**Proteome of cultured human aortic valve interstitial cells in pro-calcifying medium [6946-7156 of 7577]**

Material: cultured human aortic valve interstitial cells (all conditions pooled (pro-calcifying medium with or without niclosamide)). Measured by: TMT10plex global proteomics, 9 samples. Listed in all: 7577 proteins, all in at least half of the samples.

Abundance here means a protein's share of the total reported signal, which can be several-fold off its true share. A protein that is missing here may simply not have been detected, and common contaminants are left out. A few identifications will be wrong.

- LENG9 (Leukocyte receptor cluster member 9)	1.5 ppm
- SNX21 (Sorting nexin-21)	1.5 ppm
- R3HDM1 (R3H domain-containing protein 1)	1.5 ppm
- TMEM268 (Transmembrane protein 268)	1.5 ppm
- ROR2 (Tyrosine-protein kinase transmembrane receptor ROR2)	1.5 ppm
- CCN3 (CCN family member 3)	1.5 ppm
- INSIG2 (Insulin-induced gene 2 protein)	1.5 ppm
- WBP1L (WW domain binding protein 1-like)	1.5 ppm
- OGFOD1 (Prolyl 3-hydroxylase OGFOD1)	1.5 ppm
- GLI2 (Zinc finger protein GLI2)	1.5 ppm
- SAMD4B (Protein Smaug homolog 2)	1.5 ppm
- RIN3 (Ras and Rab interactor 3)	1.5 ppm
- PRKD1 (Serine/threonine-protein kinase D1)	1.5 ppm
- CASP6 (Caspase-6)	1.5 ppm
- SNED1 (Sushi, nidogen and EGF-like domain-containing protein 1)	1.5 ppm
- FOSB (Protein FosB)	1.5 ppm
- TCTN3 (Tectonic-3)	1.5 ppm
- ABL2 (Tyrosine-protein kinase ABL2)	1.5 ppm
- GNAZ (Guanine nucleotide-binding protein G(z) subunit alpha)	1.5 ppm
- PCDHGA12/PCDHGA5/PCDHGA3/… (Protocadherin gamma-A12)	1.5 ppm
- MEDAG (Mesenteric estrogen-dependent adipogenesis protein)	1.5 ppm
- KLHL26 (Kelch-like protein 26)	1.5 ppm
- DENND11 (DENN domain-containing protein 11)	1.5 ppm
- EXOC3L2 (Exocyst complex component 3-like protein 2)	1.5 ppm
- RFTN2 (Raftlin-2)	1.5 ppm
- ENGASE (Cytosolic endo-beta-N-acetylglucosaminidase)	1.5 ppm
- GNB1L (Guanine nucleotide-binding protein subunit beta-like protein 1)	1.5 ppm
- SMYD4 (Protein-lysine N-methyltransferase SMYD4)	1.5 ppm
- DPYSL4 (Dihydropyrimidinase-related protein 4)	1.5 ppm
- KATNA1 (Katanin p60 ATPase-containing subunit A1)	1.5 ppm
- TYW3 (tRNA wybutosine-synthesizing protein 3 homolog)	1.5 ppm
- COQ2 (4-hydroxybenzoate polyprenyltransferase, mitochondrial)	1.5 ppm
- SYNPO2L (Synaptopodin 2-like protein)	1.5 ppm
- TFEB/MITF (Transcription factor EB)	1.5 ppm
- TGFBR1 (TGF-beta receptor type-1)	1.5 ppm
- JUND (Transcription factor JunD)	1.4 ppm
- TRAK2 (Trafficking kinesin-binding protein 2)	1.4 ppm
- PYROXD2 (Pyridine nucleotide-disulfide oxidoreductase domain-containing protein 2)	1.4 ppm
- MTMR12 (Myotubularin-related protein 12)	1.4 ppm
- SLC35A5 (UDP-sugar transporter protein SLC35A5)	1.4 ppm
- COBLL1 (Cordon-bleu protein-like 1)	1.4 ppm
- UVSSA (UV-stimulated scaffold protein A)	1.4 ppm
- WRN (Bifunctional 3'-5' exonuclease/ATP-dependent helicase WRN)	1.4 ppm
- NHEJ1 (Non-homologous end-joining factor 1)	1.4 ppm
- CHAF1A (Chromatin assembly factor 1 subunit A)	1.4 ppm
- PLCL1 (Inactive phospholipase C-like protein 1)	1.4 ppm
- MET (Hepatocyte growth factor receptor)	1.4 ppm
- SIAH1/SIAH2 (E3 ubiquitin-protein ligase SIAH1)	1.4 ppm
- BACC1 (BPTF-associated chromatin complex component 1)	1.4 ppm
- PAXIP1 (PAX-interacting protein 1)	1.4 ppm
- INPP4B (Inositol polyphosphate 4-phosphatase type II)	1.4 ppm
- CUEDC2 (CUE domain-containing protein 2)	1.4 ppm
- TMEM164 (Transmembrane protein 164)	1.4 ppm
- TADA2B (Transcriptional adapter 2-beta)	1.4 ppm
- HIRIP3 (HIRA-interacting protein 3)	1.4 ppm
- BCL2L2 (Bcl-2-like protein 2)	1.4 ppm
- ZNF22/ZSCAN2/RBAK (Zinc finger protein 22)	1.4 ppm
- ZNF407 (Zinc finger protein 407)	1.4 ppm
- SPTLC3 (Serine palmitoyltransferase 3)	1.4 ppm
- FCSK (L-fucose kinase)	1.4 ppm
- DRAM2 (DNA damage-regulated autophagy modulator protein 2)	1.4 ppm
- ERO1B (ERO1-like protein beta)	1.4 ppm
- ASXL2 (Putative Polycomb group protein ASXL2)	1.4 ppm
- TSPAN5 (Tetraspanin-5)	1.4 ppm
- RPUSD3 (Mitochondrial mRNA pseudouridine synthase RPUSD3)	1.4 ppm
- CFAP36 (Cilia- and flagella-associated protein 36)	1.4 ppm
- RNF6 (E3 ubiquitin-protein ligase RNF6)	1.4 ppm
- ZNF451 (E3 SUMO-protein ligase ZNF451)	1.4 ppm
- SLPI (Antileukoproteinase)	1.4 ppm
- ZKSCAN8 (Zinc finger protein with KRAB and SCAN domains 8)	1.4 ppm
- ZNF516 (Zinc finger protein 516)	1.4 ppm
- SLC25A45 (Solute carrier family 25 member 45)	1.4 ppm
- PRELID1 (PRELI domain-containing protein 1, mitochondrial)	1.4 ppm
- ARNT (Aryl hydrocarbon receptor nuclear translocator)	1.4 ppm
- NSD1 (Histone-lysine N-methyltransferase, H3 lysine-36 specific)	1.4 ppm
- DTNB (Dystrobrevin beta)	1.4 ppm
- USP13 (Ubiquitin carboxyl-terminal hydrolase 13)	1.4 ppm
- BCOR (BCL-6 corepressor)	1.4 ppm
- NUS1 (Dehydrodolichyl diphosphate synthase complex subunit NUS1)	1.4 ppm
- KHNYN (Protein KHNYN)	1.4 ppm
- TARBP1 (tRNA (guanosine(18)-2'-O)-methyltransferase TARBP1)	1.4 ppm
- KMT2B (Histone-lysine N-methyltransferase 2B)	1.4 ppm
- LPL (Lipoprotein lipase)	1.4 ppm
- GGT3P/GGT2P/GGT1/… (Putative glutathione hydrolase 3 proenzyme)	1.4 ppm
- GGNBP2 (Gametogenetin-binding protein 2)	1.4 ppm
- AK5 (Adenylate kinase isoenzyme 5)	1.4 ppm
- CHST7 (Carbohydrate sulfotransferase 7)	1.4 ppm
- TTC39B (Tetratricopeptide repeat protein 39B)	1.4 ppm
- NUDT1 (Oxidized purine nucleoside triphosphate hydrolase)	1.4 ppm
- CYP2S1 (Cytochrome P450 2S1)	1.3 ppm
- EED (Polycomb protein EED)	1.3 ppm
- CEP104 (Centrosomal protein of 104 kDa)	1.3 ppm
- DOHH (Deoxyhypusine hydroxylase)	1.3 ppm
- GSPT2 (Eukaryotic peptide chain release factor GTP-binding subunit ERF3B)	1.3 ppm
- TADA1 (Transcriptional adapter 1)	1.3 ppm
- ZNF629 (Zinc finger protein 629)	1.3 ppm
- ABTB1 (Ankyrin repeat and BTB/POZ domain-containing protein 1)	1.3 ppm
- RNF26 (E3 ubiquitin-protein ligase RNF26)	1.3 ppm
- AMY1A/AMY1C/AMY1B/… (Alpha-amylase 1A)	1.3 ppm
- RGS10 (Regulator of G-protein signaling 10)	1.3 ppm
- HTR2B (5-hydroxytryptamine receptor 2B)	1.3 ppm
- CPZ (Carboxypeptidase Z)	1.3 ppm
- BCLAF3 (BCLAF1 and THRAP3 family member 3)	1.3 ppm
- MKLN1 (Muskelin)	1.3 ppm
- PSTPIP1 (Proline-serine-threonine phosphatase-interacting protein 1)	1.3 ppm
- DUS3L (tRNA-dihydrouridine(47) synthase [NAD(P)(+)]-like)	1.3 ppm
- ZDHHC14 (Palmitoyltransferase ZDHHC14)	1.3 ppm
- SHROOM4 (Protein Shroom4)	1.3 ppm
- PUSL1 (tRNA pseudouridine synthase-like 1)	1.3 ppm
- NIPAL3 (NIPA-like protein 3)	1.3 ppm
- SERINC5 (Serine incorporator 5)	1.3 ppm
- IFT52 (Intraflagellar transport protein 52 homolog)	1.3 ppm
- NSD3 (Histone-lysine N-methyltransferase NSD3)	1.3 ppm
- EPSTI1 (Epithelial-stromal interaction protein 1)	1.3 ppm
- PRDM10 (PR domain zinc finger protein 10)	1.3 ppm
- BRPF1 (Peregrin)	1.3 ppm
- CYP4F11 (Cytochrome P450 4F11)	1.3 ppm
- ERICH5 (Glutamate-rich protein 5)	1.3 ppm
- ULBP3 (UL16-binding protein 3)	1.3 ppm
- PTPN21 (Tyrosine-protein phosphatase non-receptor type 21)	1.3 ppm
- PCDHGA10/PCDHGA9 (Protocadherin gamma-A10)	1.3 ppm
- CGRRF1 (Cell growth regulator with RING finger domain protein 1)	1.3 ppm
- MAFK (Transcription factor MafK)	1.3 ppm
- CNEP1R1 (Nuclear envelope phosphatase-regulatory subunit 1)	1.3 ppm
- NTHL1 (Endonuclease III-like protein 1)	1.3 ppm
- CUEDC1 (CUE domain-containing protein 1)	1.3 ppm
- TEPSIN (AP-4 complex accessory subunit Tepsin)	1.3 ppm
- CPEB2 (Cytoplasmic polyadenylation element-binding protein 2)	1.3 ppm
- PRUNE1 (Exopolyphosphatase PRUNE1)	1.3 ppm
- ADNP2 (Activity-dependent neuroprotector homeobox protein 2)	1.3 ppm
- MAP3K4 (Mitogen-activated protein kinase kinase kinase 4)	1.3 ppm
- TGFBR3 (Transforming growth factor beta receptor type 3)	1.3 ppm
- MNT (Max-binding protein MNT)	1.3 ppm
- GRB10 (Growth factor receptor-bound protein 10)	1.3 ppm
- TARBP2 (RISC-loading complex subunit TARBP2)	1.3 ppm
- ARL10 (ADP-ribosylation factor-like protein 10)	1.3 ppm
- HHAT (Protein-cysteine N-palmitoyltransferase HHAT)	1.3 ppm
- ZNF397 (Zinc finger protein 397)	1.3 ppm
- SCAND1 (SCAN domain-containing protein 1)	1.3 ppm
- PABPC5 (Polyadenylate-binding protein 5)	1.3 ppm
- AXIN1 (Axin-1)	1.3 ppm
- KDM5B (Lysine-specific demethylase 5B)	1.3 ppm
- PCDHGA7 (Protocadherin gamma-A7)	1.3 ppm
- PET117 (Protein PET117 homolog, mitochondrial)	1.3 ppm
- PACC1 (Proton-activated chloride channel)	1.2 ppm
- MXD4 (Max dimerization protein 4)	1.2 ppm
- GYPC (Glycophorin-C)	1.2 ppm
- THAP12 (52 kDa repressor of the inhibitor of the protein kinase)	1.2 ppm
- FNIP1 (Folliculin-interacting protein 1)	1.2 ppm
- ORC5 (Origin recognition complex subunit 5)	1.2 ppm
- MCOLN3 (Mucolipin-3)	1.2 ppm
- YJU2 (Splicing factor YJU2)	1.2 ppm
- ASB1 (Ankyrin repeat and SOCS box protein 1)	1.2 ppm
- AFF1 (AF4/FMR2 family member 1)	1.2 ppm
- ATG4B (Cysteine protease ATG4B)	1.2 ppm
- RTKN (Rhotekin)	1.2 ppm
- PRKAA2 (5'-AMP-activated protein kinase catalytic subunit alpha-2)	1.2 ppm
- APBA3 (Amyloid-beta A4 precursor protein-binding family A member 3)	1.2 ppm
- CWC25 (Pre-mRNA-splicing factor CWC25 homolog)	1.2 ppm
- APOL6 (Apolipoprotein L6)	1.2 ppm
- RAB40C (Ras-related protein Rab-40C)	1.2 ppm
- MTSS2 (Protein MTSS 2)	1.2 ppm
- NFYB (Nuclear transcription factor Y subunit beta)	1.2 ppm
- EPB41L4A (Band 4.1-like protein 4A)	1.2 ppm
- SHISA5 (Protein shisa-5)	1.2 ppm
- NLGN2 (Neuroligin-2)	1.2 ppm
- NACC2 (Nucleus accumbens-associated protein 2)	1.2 ppm
- KAT5 (Histone acetyltransferase KAT5)	1.2 ppm
- NADSYN1 (Glutamine-dependent NAD(+) synthetase)	1.2 ppm
- CDK10 (Cyclin-dependent kinase 10)	1.2 ppm
- DHFR/DHFR2 (Dihydrofolate reductase)	1.2 ppm
- LRWD1 (Leucine-rich repeat and WD repeat-containing protein 1)	1.2 ppm
- PALM3 (Paralemmin-3)	1.2 ppm
- KLF13 (Krueppel-like factor 13)	1.2 ppm
- WASF3 (Actin-binding protein WASF3)	1.2 ppm
- LAGE3 (EKC/KEOPS complex subunit LAGE3)	1.2 ppm
- CRTC1 (CREB-regulated transcription coactivator 1)	1.2 ppm
- HTRA3 (Serine protease HTRA3)	1.2 ppm
- NLRP2 (NACHT, LRR and PYD domains-containing protein 2)	1.2 ppm
- ANKRD54 (Ankyrin repeat domain-containing protein 54)	1.2 ppm
- LYSMD3 (LysM and putative peptidoglycan-binding domain-containing protein 3)	1.2 ppm
- SLC6A9 (Sodium- and chloride-dependent glycine transporter 1)	1.2 ppm
- BRD9 (Bromodomain-containing protein 9)	1.2 ppm
- ELF2 (ETS-related transcription factor Elf-2)	1.2 ppm
- RNF169 (E3 ubiquitin-protein ligase RNF169)	1.2 ppm
- BCAR3 (Breast cancer anti-estrogen resistance protein 3)	1.2 ppm
- SLC15A3 (Solute carrier family 15 member 3)	1.2 ppm
- ADPRH (ADP-ribosylhydrolase ARH1)	1.1 ppm
- AP3B2 (AP-3 complex subunit beta-2)	1.1 ppm
- KCTD2 (BTB/POZ domain-containing protein KCTD2)	1.1 ppm
- NIPSNAP3B (Protein NipSnap homolog 3B)	1.1 ppm
- OASL (2'-5'-oligoadenylate synthase-like protein)	1.1 ppm
- PDE6D (Retinal rod rhodopsin-sensitive cGMP 3',5'-cyclic phosphodiesterase subunit delta)	1.1 ppm
- TPX2 (Targeting protein for Xklp2)	1.1 ppm
- TSHZ3 (Teashirt homolog 3)	1.1 ppm
- GMIP (GEM-interacting protein)	1.1 ppm
- PCOLCE (Procollagen C-endopeptidase enhancer 1)	1.1 ppm
- DCUN1D4 (DCN1-like protein 4)	1.1 ppm
- ZCCHC3 (Zinc finger CCHC domain-containing protein 3)	1.1 ppm
- TUB (Tubby protein homolog)	1.1 ppm
- SULF2 (Extracellular sulfatase Sulf-2)	1.1 ppm
- UBE2F (NEDD8-conjugating enzyme UBE2F)	1.1 ppm
- CHCHD7 (Coiled-coil-helix-coiled-coil-helix domain-containing protein 7)	1.1 ppm
- NRG1/NRG2 (Pro-neuregulin-1, membrane-bound isoform)	1.1 ppm
- AIRIM (AFG2-interacting ribosome maturation factor)	1.1 ppm
- RXYLT1 (Ribitol-5-phosphate xylosyltransferase 1)	1.1 ppm
- TMCO4 (Transmembrane and coiled-coil domain-containing protein 4)	1.1 ppm
- OXTR (Oxytocin receptor)	1.1 ppm
- FRS2 (Fibroblast growth factor receptor substrate 2)	1.1 ppm
- BAG4 (BAG family molecular chaperone regulator 4)	1.1 ppm
- ERCC1 (DNA excision repair protein ERCC-1)	1.1 ppm